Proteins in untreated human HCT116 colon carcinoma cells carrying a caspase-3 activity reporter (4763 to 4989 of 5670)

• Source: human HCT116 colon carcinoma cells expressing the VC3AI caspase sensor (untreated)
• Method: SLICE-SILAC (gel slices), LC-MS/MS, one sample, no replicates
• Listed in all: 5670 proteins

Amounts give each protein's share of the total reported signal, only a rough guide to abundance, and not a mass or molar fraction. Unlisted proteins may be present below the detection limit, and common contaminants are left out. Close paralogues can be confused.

• TMBIM1 – Protein lifeguard 3  3.3 ppm
• NUMB – Protein numb homolog  3.3 ppm
• FAM210A – Protein FAM210A  3.3 ppm
• ZNF740 – Zinc finger protein 740  3.3 ppm
• SAV1 – Protein salvador homolog 1  3.3 ppm
• EPS8L1 – Epidermal growth factor receptor kinase substrate 8-like protein 1  3.3 ppm
• SAP130 – Histone deacetylase complex subunit SAP130  3.3 ppm
• PALS1 – Protein PALS1  3.3 ppm
• ABHD17B – Alpha/beta hydrolase domain-containing protein 17B  3.3 ppm
• DUSP9 – Dual specificity protein phosphatase 9  3.3 ppm
• BIN1 – Myc box-dependent-interacting protein 1  3.3 ppm
• DLGAP4 – Disks large-associated protein 4  3.3 ppm
• KYAT1 – Kynurenine--oxoglutarate transaminase 1  3.3 ppm
• MPV17L2 – Mpv17-like protein 2  3.3 ppm
• SPG7 – Mitochondrial inner membrane m-AAA protease component paraplegin  3.3 ppm
• APAF1 – Apoptotic protease-activating factor 1  3.2 ppm
• ABCD1 – ATP-binding cassette sub-family D member 1  3.2 ppm
• USP32 – Ubiquitin carboxyl-terminal hydrolase 32  3.2 ppm
• AGFG2 – Arf-GAP domain and FG repeat-containing protein 2  3.2 ppm
• TJAP1 – Tight junction-associated protein 1  3.2 ppm
• OTULIN – Ubiquitin thioesterase otulin  3.2 ppm
• PDZD11 – PDZ domain-containing protein 11  3.2 ppm
• CHKA – Choline kinase alpha  3.2 ppm
• PLEKHG3 – Pleckstrin homology domain-containing family G member 3  3.2 ppm
• CNEP1R1 – Nuclear envelope phosphatase-regulatory subunit 1  3.2 ppm
• SOAT1 – Sterol O-acyltransferase 1  3.2 ppm
• MYL6B – Myosin light chain 6B  3.2 ppm
• TMEM131 – Transmembrane protein 131  3.2 ppm
• PLEKHA5 – Pleckstrin homology domain-containing family A member 5  3.2 ppm
• PRAG1 – Inactive tyrosine-protein kinase PRAG1  3.2 ppm
• OPA3 – Optic atrophy 3 protein  3.2 ppm
• TRMT61B – tRNA (adenine(58)-N(1))-methyltransferase, mitochondrial  3.2 ppm
• CCDC40 – Coiled-coil domain-containing protein 40  3.2 ppm
• DHX35 – Probable ATP-dependent RNA helicase DHX35  3.2 ppm
• BORCS5 – BLOC-1-related complex subunit 5  3.2 ppm
• RBBP9 – Serine hydrolase RBBP9  3.2 ppm
• ATF7IP – Activating transcription factor 7-interacting protein 1  3.2 ppm
• FBXO44 – F-box only protein 44  3.2 ppm
• CASC3 – Protein CASC3  3.2 ppm
• PITPNM1 – Membrane-associated phosphatidylinositol transfer protein 1  3.2 ppm
• ZFYVE21 – Zinc finger FYVE domain-containing protein 21  3.2 ppm
• CARMIL2 – Capping protein, Arp2/3 and myosin-I linker protein 2  3.2 ppm
• MLYCD – Malonyl-CoA decarboxylase, mitochondrial  3.2 ppm
• MIS12 – Protein MIS12 homolog  3.2 ppm
• IFI35 – Interferon-induced 35 kDa protein  3.1 ppm
• WBP4 – WW domain-binding protein 4  3.1 ppm
• GABARAP – Gamma-aminobutyric acid receptor-associated protein  3.1 ppm
• EEF2K – Eukaryotic elongation factor 2 kinase  3.1 ppm
• PPP4R3B – Serine/threonine-protein phosphatase 4 regulatory subunit 3B  3.1 ppm
• BRD1 – Bromodomain-containing protein 1  3.1 ppm
• CEP97 – Centrosomal protein of 97 kDa  3.1 ppm
• ZNF148 – Zinc finger protein 148  3.1 ppm
• HIP1 – Huntingtin-interacting protein 1  3.1 ppm
• SNX15 – Sorting nexin-15  3.1 ppm
• YJU2 – Splicing factor YJU2  3.1 ppm
• LRRC20 – Leucine-rich repeat-containing protein 20  3.1 ppm
• AMPD3 – AMP deaminase 3  3.1 ppm
• MET – Hepatocyte growth factor receptor  3.1 ppm
• COMMD8 – COMM domain-containing protein 8  3.1 ppm
• CFAP97 – Cilia- and flagella-associated protein 97  3.1 ppm
• AMZ2 – Archaemetzincin-2  3.1 ppm
• MTHFR – Methylenetetrahydrofolate reductase (NADPH)  3.1 ppm
• TTC21B – Tetratricopeptide repeat protein 21B  3.1 ppm
• BRF1 – Transcription factor IIIB 90 kDa subunit  3.1 ppm
• TRIAP1 – TP53-regulated inhibitor of apoptosis 1  3.1 ppm
• METTL26 – Methyltransferase-like 26  3 ppm
• HABP4 – Intracellular hyaluronan-binding protein 4  3 ppm
• BRAP – BRCA1-associated protein  3 ppm
• SHROOM2 – Protein Shroom2  3 ppm
• DENND4C – DENN domain-containing protein 4C  3 ppm
• HUS1 – Checkpoint protein HUS1  3 ppm
• MTERF4 – Transcription termination factor 4, mitochondrial  3 ppm
• PIAS1 – E3 SUMO-protein ligase PIAS1  3 ppm
• MPG – DNA-3-methyladenine glycosylase  3 ppm
• PLEKHF2 – Pleckstrin homology domain-containing family F member 2  3 ppm
• LRATD2 – Protein LRATD2  3 ppm
• OSGEPL1 – tRNA N6-adenosine threonylcarbamoyltransferase, mitochondrial  3 ppm
• ZDHHC13 – Palmitoyltransferase ZDHHC13  3 ppm
• NEPRO – Nucleolus and neural progenitor protein  3 ppm
• ASB6 – Ankyrin repeat and SOCS box protein 6  3 ppm
• DNTTIP1 – Deoxynucleotidyltransferase terminal-interacting protein 1  3 ppm
• TPRN – Taperin  3 ppm
• CACTIN – Splicing factor Cactin  3 ppm
• YPEL5 – Protein yippee-like 5  3 ppm
• TIMM22 – Mitochondrial import inner membrane translocase subunit Tim22  3 ppm
• MTMR9 – Myotubularin-related protein 9  3 ppm
• GRN – Progranulin  3 ppm
• LPCAT3 – Lysophospholipid acyltransferase 5  3 ppm
• CRBN – Protein cereblon  3 ppm
• MTX3 – Metaxin-3  3 ppm
• NSMCE4A – Non-structural maintenance of chromosomes element 4 homolog A  3 ppm
• RNF181 – E3 ubiquitin-protein ligase RNF181  3 ppm
• AP3M2 – AP-3 complex subunit mu-2  3 ppm
• CAMK2G/CAMK2B – Calcium/calmodulin-dependent protein kinase type II subunit gamma  3 ppm
• MAPK12 – Mitogen-activated protein kinase 12  3 ppm
• HMGN1 – Non-histone chromosomal protein HMG-14  2.9 ppm
• NDRG2 – Protein NDRG2  2.9 ppm
• MAOA – Amine oxidase [flavin-containing] A  2.9 ppm
• GALNS – N-acetylgalactosamine-6-sulfatase  2.9 ppm
• ABAT – 4-aminobutyrate aminotransferase, mitochondrial  2.9 ppm
• FIBP – Acidic fibroblast growth factor intracellular-binding protein  2.9 ppm
• FBXL6 – F-box/LRR-repeat protein 6  2.9 ppm
• POFUT2 – GDP-fucose protein O-fucosyltransferase 2  2.9 ppm
• SZRD1 – SUZ RNA-binding domain-containing  2.9 ppm
• ESS2 – Splicing factor ESS-2 homolog  2.9 ppm
• CSRP2 – Cysteine and glycine-rich protein 2  2.9 ppm
• MECP2 – Methyl-CpG-binding protein 2  2.9 ppm
• ADGRE5 – Adhesion G protein-coupled receptor E5  2.9 ppm
• KLC4 – Kinesin light chain 4  2.9 ppm
• POMGNT1 – Protein O-linked-mannose beta-1,2-N-acetylglucosaminyltransferase 1  2.9 ppm
• AVEN – Cell death regulator Aven  2.9 ppm
• ZDHHC17 – Palmitoyltransferase ZDHHC17  2.9 ppm
• PHF8 – Histone lysine demethylase PHF8  2.9 ppm
• MICAL1 – [F-actin]-monooxygenase MICAL1  2.9 ppm
• RXRB/RXRA/RXRG – Retinoic acid receptor RXR-beta  2.9 ppm
• PARG – Poly(ADP-ribose) glycohydrolase  2.9 ppm
• ITM2C – Integral membrane protein 2C  2.9 ppm
• GRB7 – Growth factor receptor-bound protein 7  2.9 ppm
• SMARCA2 – SWI/SNF-related matrix-associated actin-dependent regulator of chromatin subfamily A member 2  2.9 ppm
• MAN1A2 – Mannosyl-oligosaccharide 1,2-alpha-mannosidase IB  2.8 ppm
• TRAPPC10 – Trafficking protein particle complex subunit 10  2.8 ppm
• TSPAN6 – Tetraspanin-6  2.8 ppm
• ANKRD39 – Ankyrin repeat domain-containing protein 39  2.8 ppm
• ARHGAP10 – Rho GTPase-activating protein 10  2.8 ppm
• NCKIPSD – NCK-interacting protein with SH3 domain  2.8 ppm
• TMEM147 – BOS complex subunit TMEM147  2.8 ppm
• OTUB2 – Ubiquitin thioesterase OTUB2  2.8 ppm
• IFI30 – Gamma-interferon-inducible lysosomal thiol reductase  2.8 ppm
• NME6 – Nucleoside diphosphate kinase 6  2.8 ppm
• SLMAP – Sarcolemmal membrane-associated protein  2.8 ppm
• NUP42 – Nucleoporin NUP42  2.8 ppm
• GOLGA1 – Golgin subfamily A member 1  2.8 ppm
• PPP1R12C – Protein phosphatase 1 regulatory subunit 12C  2.8 ppm
• ZNF143 – Zinc finger protein 143  2.8 ppm
• NOPCHAP1 – NOP protein chaperone 1  2.8 ppm
• AP4B1 – AP-4 complex subunit beta-1  2.8 ppm
• DTX3L – E3 ubiquitin-protein ligase DTX3L  2.8 ppm
• KDM5C – Lysine-specific demethylase 5C  2.8 ppm
• CCDC9 – Coiled-coil domain-containing protein 9  2.8 ppm
• TSPAN14 – Tetraspanin-14  2.8 ppm
• CTNNAL1 – Alpha-catulin  2.8 ppm
• MED11 – Mediator of RNA polymerase II transcription subunit 11  2.8 ppm
• CBLL1 – E3 ubiquitin-protein ligase Hakai  2.8 ppm
• RAB29 – Ras-related protein Rab-7L1  2.8 ppm
• HAUS6 – HAUS augmin-like complex subunit 6  2.8 ppm
• PIBF1 – Progesterone-induced-blocking factor 1  2.8 ppm
• WASH6P/WASH3P/WASH2P/… – WAS protein family homolog 6  2.8 ppm
• CYTH1 – Cytohesin-1  2.8 ppm
• SORL1 – Sortilin-related receptor  2.8 ppm
• CEP85 – Centrosomal protein of 85 kDa  2.8 ppm
• FBXO38 – F-box only protein 38  2.7 ppm
• UNC80 – Protein unc-80 homolog  2.7 ppm
• CDIPT – CDP-diacylglycerol--inositol 3-phosphatidyltransferase  2.7 ppm
• ZFYVE1 – Zinc finger FYVE domain-containing protein 1  2.7 ppm
• KHDRBS3 – KH domain-containing, RNA-binding, signal transduction-associated protein 3  2.7 ppm
• NAT1 – Arylamine N-acetyltransferase 1  2.7 ppm
• TSC22D2 – TSC22 domain family protein 2  2.7 ppm
• USP13 – Ubiquitin carboxyl-terminal hydrolase 13  2.7 ppm
• MGRN1/RNF157 – E3 ubiquitin-protein ligase MGRN1  2.7 ppm
• GPATCH1 – G patch domain-containing protein 1  2.7 ppm
• NFRKB – Nuclear factor related to kappa-B-binding protein  2.7 ppm
• B3GAT3 – Galactosylgalactosylxylosylprotein 3-beta-glucuronosyltransferase 3  2.7 ppm
• ECE1 – Endothelin-converting enzyme 1  2.7 ppm
• CDPF1 – Cysteine-rich DPF motif domain-containing protein 1  2.7 ppm
• TRAF6 – TNF receptor-associated factor 6  2.7 ppm
• LIMK1 – LIM domain kinase 1  2.7 ppm
• SNX7 – Sorting nexin-7  2.7 ppm
• SMAD5 – Mothers against decapentaplegic homolog 5  2.7 ppm
• ECM1 – Extracellular matrix protein 1  2.7 ppm
• TSEN54 – tRNA-splicing endonuclease subunit Sen54  2.7 ppm
• SLC25A17 – Peroxisomal membrane protein PMP34  2.7 ppm
• MAPK9 – Mitogen-activated protein kinase 9  2.7 ppm
• ZNF428 – Zinc finger protein 428  2.7 ppm
• GSTCD – Glutathione S-transferase C-terminal domain-containing protein  2.7 ppm
• PXMP2 – Peroxisomal membrane protein 2  2.7 ppm
• LDLRAP1 – Low density lipoprotein receptor adapter protein 1  2.7 ppm
• MED13L – Mediator of RNA polymerase II transcription subunit 13-like  2.7 ppm
• C2orf69 – Mitochondrial protein C2orf69  2.7 ppm
• ZZEF1 – Zinc finger ZZ-type and EF-hand domain-containing protein 1  2.7 ppm
• CORO2A – Coronin-2A  2.7 ppm
• MICALL2 – MICAL-like protein 2  2.6 ppm
• MED21 – Mediator of RNA polymerase II transcription subunit 21  2.6 ppm
• ARHGEF11 – Rho guanine nucleotide exchange factor 11  2.6 ppm
• ARPIN – Arpin  2.6 ppm
• NAAA – N-acylethanolamine-hydrolyzing acid amidase  2.6 ppm
• TRAF2 – TNF receptor-associated factor 2  2.6 ppm
• BLOC1S5 – Biogenesis of lysosome-related organelles complex 1 subunit 5  2.6 ppm
• PLSCR3 – Phospholipid scramblase 3  2.6 ppm
• SEPTIN3 – Neuronal-specific septin-3  2.6 ppm
• UEVLD – Ubiquitin-conjugating enzyme E2 variant 3  2.6 ppm
• FMNL2 – Formin-like protein 2  2.6 ppm
• FHIP1B – FHF complex subunit HOOK-interacting protein 1B  2.6 ppm
• MIDEAS – Mitotic deacetylase-associated SANT domain protein  2.6 ppm
• PRKCZ – Protein kinase C zeta type  2.6 ppm
• PHRF1 – PHD and RING finger domain-containing protein 1  2.6 ppm
• PRMT7 – Protein arginine N-methyltransferase 7  2.6 ppm
• THAP12 – 52 kDa repressor of the inhibitor of the protein kinase  2.6 ppm
• MCC – Colorectal mutant cancer protein  2.6 ppm
• UBE2E3 – Ubiquitin-conjugating enzyme E2 E3  2.6 ppm
• STAU2 – Double-stranded RNA-binding protein Staufen homolog 2  2.6 ppm
• CDK5RAP1 – Mitochondrial tRNA methylthiotransferase CDK5RAP1  2.6 ppm
• ZWILCH – Protein zwilch homolog  2.6 ppm
• CLMN – Calmin  2.6 ppm
• HMG20B – SWI/SNF-related matrix-associated actin-dependent regulator of chromatin subfamily E member 1-related  2.6 ppm
• TMEM259 – Membralin  2.6 ppm
• QPCTL – Glutaminyl-peptide cyclotransferase-like protein  2.6 ppm
• TAF1/TAF1L – Transcription initiation factor TFIID subunit 1  2.6 ppm
• IGFBP2 – Insulin-like growth factor-binding protein 2  2.5 ppm
• ABCC2 – ATP-binding cassette sub-family C member 2  2.5 ppm
• TTC39C – Tetratricopeptide repeat protein 39C  2.5 ppm
• TAOK3 – Serine/threonine-protein kinase TAO3  2.5 ppm
• TGOLN2 – Trans-Golgi network integral membrane protein 2  2.5 ppm
• ARAP3 – Arf-GAP with Rho-GAP domain, ANK repeat and PH domain-containing protein 3  2.5 ppm
• PAAT – ATPase PAAT  2.5 ppm
• IMPACT – Protein IMPACT  2.5 ppm
• GABPB1 – GA-binding protein subunit beta-1  2.5 ppm
• RNF25 – E3 ubiquitin-protein ligase RNF25  2.5 ppm
• RACGAP1 – Rac GTPase-activating protein 1  2.5 ppm
• ZNF280C – Zinc finger protein 280C  2.5 ppm
• MGMT – Methylated-DNA--protein-cysteine methyltransferase  2.5 ppm
• AGAP1 – Arf-GAP with GTPase, ANK repeat and PH domain-containing protein 1  2.5 ppm
• GGACT – Gamma-glutamylaminecyclotransferase  2.5 ppm
• C1GALT1C1 – C1GALT1-specific chaperone 1  2.5 ppm
• COA5 – Cytochrome c oxidase assembly factor 5  2.5 ppm
• RAB27A/RAB27B – Ras-related protein Rab-27A  2.5 ppm
• FTSJ1 – tRNA (cytidine(32)/guanosine(34)-2'-O)-methyltransferase  2.5 ppm
• PRXL2B – Prostamide/prostaglandin F synthase  2.5 ppm